Title: Protein content of human infrarenal abdominal aorta without aneurysm (1 to 389 of 2337)

Infrarenal abdominal aorta was collected from deceased adults without aneurysm and frozen, as age-matched controls for surgically repaired abdominal aortic aneurysms.

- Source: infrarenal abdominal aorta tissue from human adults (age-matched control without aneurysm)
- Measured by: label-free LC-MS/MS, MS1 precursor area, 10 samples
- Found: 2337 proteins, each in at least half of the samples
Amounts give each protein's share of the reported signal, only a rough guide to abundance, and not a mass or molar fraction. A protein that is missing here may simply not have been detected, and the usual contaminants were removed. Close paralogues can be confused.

ACTA2 (Actin, aortic smooth muscle): 12%; ALB (Albumin): 9.3%; TAGLN (Transgelin): 6.3%; FLNA (Filamin-A): 5.8%; VIM (Vimentin): 4.2%; HBA1 (Hemoglobin subunit alpha): 3.5%; HBB (Hemoglobin subunit beta): 3.4%; ACTB (Actin, cytoplasmic 1): 2.6%; AHNAK (Neuroblast differentiation-associated protein AHNAK): 1.7%; MYH11 (Myosin-11): 1.7%; CNN1 (Calponin-1): 1.4%; GAPDH (Glyceraldehyde-3-phosphate dehydrogenase): 1.1%.
SERPINA1 (Alpha-1-antitrypsin): 1%; VCL (Vinculin): 1%; MYH10 (Myosin-10): 0.98%; ANXA2 (Annexin A2): 0.85%; TPM4 (Tropomyosin alpha-4 chain): 0.81%; IGHG1 (Immunoglobulin heavy constant gamma 1): 0.77%; ACTN4 (Alpha-actinin-4): 0.75%; MYH9 (Myosin-9): 0.69%; ENO1 (Alpha-enolase): 0.69%; TLN1 (Talin-1): 0.68%; HSPB1 (Heat shock protein beta-1): 0.68%; HSPA5 (Endoplasmic reticulum chaperone BiP): 0.58%.
ANXA1 (Annexin A1): 0.57%; S100A6 (Protein S100-A6): 0.56%; COL14A1 (Collagen alpha-1(XIV) chain): 0.55%; TAGLN2 (Transgelin-2): 0.52%; ANXA5 (Annexin A5): 0.52%; VCAN (Versican core protein): 0.52%; TF (Serotransferrin): 0.47%; APOA1 (Apolipoprotein A-I): 0.46%; GSN (Gelsolin): 0.44%; FBLN1 (Fibulin-1): 0.43%; MYL9 (Myosin regulatory light polypeptide 9): 0.41%; CALD1 (Caldesmon): 0.4%.
MFAP4 (Microfibril-associated glycoprotein 4): 0.4%; ACTN1 (Alpha-actinin-1): 0.38%; LMCD1 (LIM and cysteine-rich domains protein 1): 0.38%; PFN1 (Profilin-1): 0.35%; PKM (Pyruvate kinase PKM): 0.35%; S100A4 (Protein S100-A4): 0.35%; ADH1B (All-trans-retinol dehydrogenase [NAD(+)] ADH1B): 0.34%; TUBA1A (Tubulin alpha-1A chain): 0.34%; YWHAE (14-3-3 protein epsilon): 0.33%; CSRP1 (Cysteine and glycine-rich protein 1): 0.32%; PLS3 (Plastin-3): 0.31%; APOE (Apolipoprotein E): 0.31%.
TPM1 (Tropomyosin alpha-1 chain): 0.3%; TPI1 (Triosephosphate isomerase): 0.3%; LDHA (L-lactate dehydrogenase A chain): 0.29%; C3 (Complement C3): 0.29%; HSPA1A (Heat shock 70 kDa protein 1A/1B): 0.29%; PGK1 (Phosphoglycerate kinase 1): 0.27%; DSTN (Destrin): 0.27%; PPIA (Peptidyl-prolyl cis-trans isomerase A): 0.26%; ALDOA (Fructose-bisphosphate aldolase A): 0.23%; LUM (Lumican): 0.23%; APCS (Serum amyloid P-component): 0.23%; IGKC (Immunoglobulin kappa constant): 0.23%.
CFL1 (Cofilin-1): 0.22%; PRELP (Prolargin): 0.22%; TPM2 (Tropomyosin beta chain): 0.21%; SERPINA3 (Alpha-1-antichymotrypsin): 0.2%; FBLN5 (Fibulin-5): 0.2%; CLU (Clusterin): 0.2%; FN1 (Fibronectin): 0.19%; A2M (Alpha-2-macroglobulin): 0.19%; MSN (Moesin): 0.19%; LGALS1 (Galectin-1): 0.19%; FHL1 (Four and a half LIM domains protein 1): 0.19%; EHD2 (EH domain-containing protein 2): 0.18%.
ORM1 (Alpha-1-acid glycoprotein 1): 0.18%; AOC3 (Amine oxidase [copper-containing] 3): 0.18%; FLNC (Filamin-C): 0.17%; CALM2 (Calmodulin): 0.17%; HSP90AA1 (Heat shock protein HSP 90-alpha): 0.17%; BGN (Biglycan): 0.16%; HP (Haptoglobin): 0.16%; YWHAZ (14-3-3 protein zeta/delta): 0.16%; PRDX1 (Peroxiredoxin-1): 0.16%; HSP90B1 (Endoplasmin): 0.16%; GSTP1 (Glutathione S-transferase P): 0.16%; FGG (Fibrinogen gamma chain): 0.15%.
CAVIN1 (Caveolae-associated protein 1): 0.15%; COL6A3 (Collagen alpha-3(VI) chain): 0.15%; CRYAB (Alpha-crystallin B chain): 0.15%; S100A11 (Protein S100-A11): 0.15%; WDR1 (WD repeat-containing protein 1): 0.14%; HSPA8 (Heat shock cognate 71 kDa protein): 0.14%; ANXA4 (Annexin A4): 0.14%; EEF1A1 (Elongation factor 1-alpha 1): 0.14%; PGM5 (Phosphoglucomutase-like protein 5): 0.14%; PDIA3 (Protein disulfide-isomerase A3): 0.13%; LMNA (Prelamin-A/C): 0.13%; DPYSL2 (Dihydropyrimidinase-related protein 2): 0.13%.
APOB (Apolipoprotein B-100): 0.13%; DPYSL3 (Dihydropyrimidinase-related protein 3): 0.12%; OGN (Mimecan): 0.12%; PEBP1 (Phosphatidylethanolamine-binding protein 1): 0.12%; CAP1 (Adenylyl cyclase-associated protein 1): 0.12%; ATP5F1B (ATP synthase F(1) complex subunit beta, mitochondrial): 0.12%; CNN3 (Calponin-3): 0.12%; SOD3 (Extracellular superoxide dismutase [Cu-Zn]): 0.12%; LPP (Lipoma-preferred partner): 0.11%; PRDX2 (Peroxiredoxin-2): 0.11%; FGA (Fibrinogen alpha chain): 0.11%; HPX (Hemopexin): 0.11%.
PRDX6 (Peroxiredoxin-6): 0.11%; IGHA1 (Immunoglobulin heavy constant alpha 1): 0.11%; IQGAP1 (Ras GTPase-activating-like protein IQGAP1): 0.1%; TNS1 (Tensin-1): 0.1%; ITGB1 (Integrin beta-1): 0.1%; SPTAN1 (Spectrin alpha chain, non-erythrocytic 1): 0.1%; ILK (Scaffold protein ILK): 0.1%; FGB (Fibrinogen beta chain): 0.098%; P4HB (Protein disulfide-isomerase): 0.097%; EFEMP1 (EGF-containing fibulin-like extracellular matrix protein 1): 0.096%; PGAM1 (Phosphoglycerate mutase 1): 0.095%; LDHB (L-lactate dehydrogenase B chain): 0.092%.
PDLIM7 (PDZ and LIM domain protein 7): 0.091%; PGM1 (Phosphoglucomutase-1): 0.09%; IGLC2 (Ig lambda-2 chain C regions): 0.087%; HSPG2 (Basement membrane-specific heparan sulfate proteoglycan core protein): 0.086%; SOD1 (Superoxide dismutase [Cu-Zn]): 0.086%; PLEC (Plectin): 0.085%; PYGB (Glycogen phosphorylase, brain form): 0.083%; C4A (Complement C4-A): 0.083%; AEBP1 (Adipocyte enhancer-binding protein 1): 0.083%; CALR (Calreticulin): 0.08%; RAP1B (Ras-related protein Rap-1b): 0.077%; COL18A1 (Collagen alpha-1(XVIII) chain): 0.077%.
CDH13 (Cadherin-13): 0.077%; GPI (Glucose-6-phosphate isomerase): 0.076%; CTSD (Cathepsin D): 0.075%; SPTBN1 (Spectrin beta chain, non-erythrocytic 1): 0.075%; CYB5R3 (NADH-cytochrome b5 reductase 3): 0.075%; DYNC1H1 (Cytoplasmic dynein 1 heavy chain 1): 0.074%; VTN (Vitronectin): 0.074%; FABP4 (Fatty acid-binding protein, adipocyte): 0.073%; PARK7 (Parkinson disease protein 7): 0.072%; CP (Ceruloplasmin): 0.071%; APOA4 (Apolipoprotein A-IV): 0.071%; MYLK (Myosin light chain kinase, smooth muscle): 0.071%.
CLIC4 (Chloride intracellular channel protein 4): 0.07%; ADH5 (Alcohol dehydrogenase class-3): 0.07%; IGLL5 (Immunoglobulin lambda-like polypeptide 5): 0.07%; TUBB (Tubulin beta chain): 0.069%; SORBS1 (Sorbin and SH3 domain-containing protein 1): 0.069%; GDI2 (Rab GDP dissociation inhibitor beta): 0.069%; CSRP2 (Cysteine and glycine-rich protein 2): 0.069%; PPP2R1A (Serine/threonine-protein phosphatase 2A 65 kDa regulatory subunit A alpha isoform): 0.068%; FERMT2 (Fermitin family homolog 2): 0.067%; ATP5F1A (ATP synthase F(1) complex subunit alpha, mitochondrial): 0.067%; YWHAH (14-3-3 protein eta): 0.067%; CFB (Complement factor B): 0.064%.
TKT (Transketolase): 0.064%; RRAS (Ras-related protein R-Ras): 0.064%; MAP1B (Microtubule-associated protein 1B): 0.064%; SERPINF1 (Pigment epithelium-derived factor): 0.063%; CFH (Complement factor H): 0.06%; F13A1 (Coagulation factor XIII A chain): 0.059%; CRIP2 (Cysteine-rich protein 2): 0.059%; TGFB1I1 (Transforming growth factor beta-1-induced transcript 1 protein): 0.059%; YWHAB (14-3-3 protein beta/alpha): 0.058%; UBA1 (Ubiquitin-like modifier-activating enzyme 1): 0.058%; TES (Testin): 0.058%; LASP1 (LIM and SH3 domain protein 1): 0.057%.
PDLIM3 (PDZ and LIM domain protein 3): 0.057%; CANX (Calnexin): 0.057%; RNH1 (Ribonuclease inhibitor): 0.056%; C5 (Complement C5): 0.055%; ESD (S-formylglutathione hydrolase): 0.055%; PALLD (Palladin): 0.054%; IGHG2 (Immunoglobulin heavy constant gamma 2): 0.054%; ACTR3 (Actin-related protein 3): 0.054%; C9 (Complement component C9): 0.053%; ARHGAP1 (Rho GTPase-activating protein 1): 0.053%; CAV1 (Caveolin-1): 0.053%; CLTC (Clathrin heavy chain 1): 0.052%.
MDH1 (Malate dehydrogenase, cytoplasmic): 0.052%; PARVA (Alpha-parvin): 0.052%; YWHAQ (14-3-3 protein theta): 0.051%; VCP (Transitional endoplasmic reticulum ATPase): 0.05%; SH3BGRL (Adapter SH3BGRL): 0.05%; AK1 (Adenylate kinase isoenzyme 1): 0.049%; EEF2 (Elongation factor 2): 0.049%; ZYX (Zyxin): 0.048%; ACAN (Aggrecan core protein): 0.048%; HSPB6 (Heat shock protein beta-6): 0.048%; RPS27A (Ubiquitin-ribosomal protein eS31 fusion protein): 0.048%; MCAM (Cell surface glycoprotein MUC18): 0.047%.
PTGIS (Prostacyclin synthase): 0.047%; ADIRF (Adipogenesis regulatory factor): 0.047%; RSU1 (Ras suppressor protein 1): 0.047%; PDLIM1 (PDZ and LIM domain protein 1): 0.047%; IGHM (Immunoglobulin heavy constant mu): 0.046%; HBD (Hemoglobin subunit delta): 0.046%; ITGA1 (Integrin alpha-1): 0.046%; NIBAN1 (Protein Niban 1): 0.045%; TXN (Thioredoxin): 0.045%; CAVIN3 (Caveolae-associated protein 3): 0.044%; EIF5A (Eukaryotic translation initiation factor 5A-1): 0.044%; YWHAG (14-3-3 protein gamma): 0.044%.
GNAI2 (Guanine nucleotide-binding protein G(i) subunit alpha-2): 0.043%; PDLIM5 (PDZ and LIM domain protein 5): 0.043%; SELENBP1 (Methanethiol oxidase): 0.042%; MYO1C (Unconventional myosin-Ic): 0.042%; CA1 (Carbonic anhydrase 1): 0.042%; SEPTIN2 (Septin-2): 0.042%; DCN (Decorin): 0.041%; BLVRB (Flavin reductase (NADPH)): 0.041%; ALDH2 (Aldehyde dehydrogenase, mitochondrial): 0.04%; LRG1 (Leucine-rich alpha-2-glycoprotein): 0.04%; ALDH1B1 (Aldehyde dehydrogenase X, mitochondrial): 0.04%; FBLIM1 (Filamin-binding LIM protein 1): 0.04%.
CBR1 (Carbonyl reductase [NADPH] 1): 0.039%; COL1A1 (Collagen alpha-1(I) chain): 0.039%; CALU (Calumenin): 0.039%; SERPINC1 (Antithrombin-III): 0.039%; HSP90AB1 (Heat shock protein HSP 90-beta): 0.039%; LYZ (Lysozyme C): 0.038%; ALDH1A1 (Aldehyde dehydrogenase 1A1): 0.038%; H1-3 (Histone H1.3): 0.038%; GC (Vitamin D-binding protein): 0.038%; CNN2 (Calponin-2): 0.038%; S100A10 (Protein S100-A10): 0.037%; MAP4 (Microtubule-associated protein 4): 0.037%.
CAPN2 (Calpain-2 catalytic subunit): 0.037%; HNRNPA2B1 (Heterogeneous nuclear ribonucleoproteins A2/B1): 0.036%; ANXA11 (Annexin A11): 0.036%; TALDO1 (Transaldolase): 0.036%; GNB1 (Guanine nucleotide-binding protein G(I)/G(S)/G(T) subunit beta-1): 0.036%; PPIB (Peptidyl-prolyl cis-trans isomerase B): 0.036%; CSTB (Cystatin-B): 0.036%; ANXA3 (Annexin A3): 0.035%; TTR (Transthyretin): 0.035%; NME1-NME2 (Nucleoside diphosphate kinase): 0.035%; RAB11B (Ras-related protein Rab-11B): 0.035%; HINT1 (Adenosine 5'-monophosphoramidase HINT1): 0.035%.
ARHGDIA (Rho GDP-dissociation inhibitor 1): 0.034%; COL12A1 (Collagen alpha-1(XII) chain): 0.034%; HIST2H2BF (Histone H2B): 0.034%; RAB1A (Ras-related protein Rab-1A): 0.034%; LRP1 (Prolow-density lipoprotein receptor-related protein 1): 0.034%; CLIC1 (Chloride intracellular channel protein 1): 0.034%; GNG12 (Guanine nucleotide-binding protein G(I)/G(S)/G(O) subunit gamma-12): 0.033%; COL6A1 (Collagen alpha-1(VI) chain): 0.033%; NCL (Nucleolin): 0.033%; ARF3 (ADP-ribosylation factor 3): 0.033%; HSPD1 (60 kDa heat shock protein, mitochondrial): 0.033%; SMTN (Smoothelin): 0.033%.
MYOF (Myoferlin): 0.033%; MDH2 (Malate dehydrogenase, mitochondrial): 0.033%; HAPLN1 (Hyaluronan and proteoglycan link protein 1): 0.033%; TGFBI (Transforming growth factor-beta-induced protein ig-h3): 0.033%; CD9 (CD9 antigen): 0.032%; CAPZB (Capping protein (Actin filament) muscle Z-line, beta, isoform CRA_d): 0.032%; PDIA4 (Protein disulfide-isomerase A4): 0.031%; GSTO1 (Glutathione S-transferase omega-1): 0.031%; LGALS3BP (Galectin-3-binding protein): 0.031%; HNRNPK (Heterogeneous nuclear ribonucleoprotein K): 0.031%; ITGB3 (Integrin beta-3): 0.031%; RTN4 (Reticulon-4): 0.031%.
SAA1 (Serum amyloid A-1 protein): 0.031%; APOA2 (Apolipoprotein A-II): 0.031%; ITIH4 (35 kDa inter-alpha-trypsin inhibitor heavy chain H4): 0.029%; LMOD1 (Leiomodin-1): 0.029%; CAPNS1 (Calpain small subunit 1): 0.029%; GLO1 (Lactoylglutathione lyase): 0.029%; HMGB1 (High mobility group protein B1): 0.029%; SYNPO2 (Synaptopodin-2): 0.029%; F13B (Coagulation factor XIII B chain): 0.029%; HADHA (Trifunctional enzyme subunit alpha, mitochondrial): 0.028%; DMD (Dystrophin): 0.028%; NPEPPS (Puromycin-sensitive aminopeptidase): 0.028%.
SORBS2 (Sorbin and SH3 domain-containing protein 2): 0.027%; ITGAV (Integrin alpha-V): 0.027%; ENO2 (Gamma-enolase): 0.027%; LGALS3 (Galectin-3): 0.027%; AKR1A1 (Aldo-keto reductase family 1 member A1): 0.027%; SLC25A4 (ADP/ATP translocase 1): 0.027%; IDH1 (Isocitrate dehydrogenase [NADP] cytoplasmic): 0.027%; RHOA (Transforming protein RhoA): 0.026%; RAC1 (Ras-related C3 botulinum toxin substrate 1): 0.026%; CDC42 (Cell division control protein 42 homolog): 0.026%; ACTR2 (Actin-related protein 2): 0.026%; ITGA8 (Integrin alpha-8): 0.025%.
IGHG3 (Immunoglobulin heavy constant gamma 3): 0.025%; AMBP (Protein AMBP): 0.025%; PEA15 (Astrocytic phosphoprotein PEA-15): 0.025%; PRKG1 (cGMP-dependent protein kinase 1): 0.025%; MIF (Macrophage migration inhibitory factor): 0.025%; ATP1A1 (Sodium/potassium-transporting ATPase subunit alpha-1): 0.025%; UCHL1 (Ubiquitin carboxyl-terminal hydrolase isozyme L1): 0.025%; ATL3 (Atlastin-3): 0.025%; C1QB (Complement C1q subcomponent subunit B): 0.025%; GANAB (Neutral alpha-glucosidase AB): 0.025%; SERPING1 (Plasma protease C1 inhibitor): 0.025%; CTTN (Src substrate cortactin): 0.025%.
FMOD (Fibromodulin): 0.025%; NT5E (5'-nucleotidase): 0.024%; LTBP2 (Latent-transforming growth factor beta-binding protein 2): 0.024%; HTRA1 (Serine protease HTRA1): 0.024%; AHSG (Alpha-2-HS-glycoprotein): 0.023%; PRDX5 (Peroxiredoxin-5, mitochondrial): 0.023%; ST13 (Hsc70-interacting protein): 0.023%; GSTM3 (Glutathione S-transferase Mu 3): 0.023%; PDIA6 (Protein disulfide-isomerase A6): 0.023%; POSTN (Periostin): 0.023%; CAPZA2 (F-actin-capping protein subunit alpha-2): 0.023%; ARHGDIB (Rho GDP-dissociation inhibitor 2): 0.022%.
CSPG4 (Chondroitin sulfate proteoglycan 4): 0.022%; ANXA7 (Annexin A7): 0.022%; TPD52L2 (Tumor protein D54): 0.022%; ITIH1 (Inter-alpha-trypsin inhibitor heavy chain H1): 0.022%; C1QC (Complement C1q subcomponent subunit C): 0.022%; APOH (Beta-2-glycoprotein 1): 0.022%; PCBP1 (Poly(rC)-binding protein 1): 0.022%; LCP1 (Plastin-2): 0.022%; MVP (Major vault protein): 0.022%; CAPZA1 (F-actin-capping protein subunit alpha-1): 0.021%; GPX3 (Glutathione peroxidase 3): 0.021%; SOD2 (Superoxide dismutase [Mn], mitochondrial): 0.021%.
PDCD6IP (Programmed cell death 6-interacting protein): 0.021%; LAP3 (Cytosol aminopeptidase): 0.021%; LBP (Lipopolysaccharide-binding protein): 0.021%; NEXN (Nexilin): 0.021%; CRYZ (Quinone oxidoreductase): 0.02%; ARPC2 (Actin-related protein 2/3 complex subunit 2): 0.02%; CORO1C (Coronin-1C): 0.02%; GDI1 (Rab GDP dissociation inhibitor alpha): 0.02%; PRDX3 (Thioredoxin-dependent peroxide reductase, mitochondrial): 0.02%; THBS1 (Thrombospondin-1): 0.02%; MYL12A (Myosin regulatory light chain 12A): 0.02%; STIP1 (Stress-induced-phosphoprotein 1): 0.02%.
LTBP1 (Latent-transforming growth factor beta-binding protein 1): 0.019%; COL6A2 (Collagen alpha-2(VI) chain): 0.019%; CAND1 (Cullin-associated NEDD8-dissociated protein 1): 0.019%; MAPK1 (Mitogen-activated protein kinase 1): 0.019%; CES1 (Liver carboxylesterase 1): 0.019%; GSTT1 (Glutathione S-transferase theta-1): 0.019%; FRZB (Secreted frizzled-related protein 3): 0.019%; TUBA4A (Tubulin alpha-4A chain): 0.019%; EFHD1 (EF-hand domain-containing protein D1): 0.019%; CUTA (Protein CutA): 0.019%; S100A9 (Protein S100-A9): 0.018%; ITIH2 (Inter-alpha-trypsin inhibitor heavy chain H2): 0.018%.
VAT1 (Synaptic vesicle membrane protein VAT-1 homolog): 0.018%; C8A (Complement component C8 alpha chain): 0.018%; HSPA9 (Stress-70 protein, mitochondrial): 0.018%; SH3BGRL3 (SH3 domain-binding glutamic acid-rich-like protein 3): 0.018%; EHD1 (EH domain-containing protein 1): 0.018%; GLUD1 (Glutamate dehydrogenase 1, mitochondrial): 0.018%; LTA4H (Leukotriene A-4 hydrolase): 0.018%; SRI (Sorcin): 0.018%; THBS2 (Thrombospondin-2): 0.018%; CRP (C-reactive protein): 0.018%; OPA1 (Dynamin-like GTPase OPA1, mitochondrial): 0.018%; HEBP2 (Heme-binding protein 2): 0.018%.
CKB (Creatine kinase B-type): 0.017%; PHGDH (D-3-phosphoglycerate dehydrogenase): 0.017%; AKAP12 (A-kinase anchor protein 12): 0.017%; KIF5B (Kinesin-1 heavy chain): 0.017%; SERPINH1 (Serpin H1): 0.017%; MYO1D (Unconventional myosin-Id): 0.017%; EHD4 (EH domain-containing protein 4): 0.017%; DCTN2 (Dynactin subunit 2): 0.017%; IGFBP7 (Insulin-like growth factor-binding protein 7): 0.017%; HRG (Histidine-rich glycoprotein): 0.017%; RAB5C (Ras-related protein Rab-5C): 0.017%; RPL19 (Large ribosomal subunit protein eL19): 0.017%.
PSME1 (Proteasome activator complex subunit 1): 0.017%; XRCC6 (X-ray repair cross-complementing protein 6): 0.017%; CTSB (Cathepsin B): 0.017%; DDOST (Dolichyl-diphosphooligosaccharide--protein glycosyltransferase 48 kDa subunit): 0.017%; SLMAP (Sarcolemmal membrane-associated protein): 0.016%; RAB14 (Ras-related protein Rab-14): 0.016%; TMEM43 (Transmembrane protein 43): 0.016%; GSTM2 (Glutathione S-transferase Mu 2): 0.016%; PRKAR2A (cAMP-dependent protein kinase type II-alpha regulatory subunit): 0.016%; TPT1 (Translationally-controlled tumor protein): 0.016%; FLNB (Filamin-B): 0.016%; HADHB (Trifunctional enzyme subunit beta, mitochondrial): 0.016%.
PLIN3 (Perilipin-3): 0.016%; CCT2 (T-complex protein 1 subunit beta): 0.016%; COL1A2 (Collagen alpha-2(I) chain): 0.016%; C8B (Complement component C8 beta chain): 0.016%; S100A8 (Protein S100-A8): 0.016%.

Smooth muscle actin, transgelin, filamin-A, myosin-11 and calponin-1 dominate, reflecting the smooth-muscle-rich media. Albumin, haemoglobin and immunoglobulin show blood and plasma within the tissue. Because this tissue was collected after death, it differs in collection conditions from surgical samples.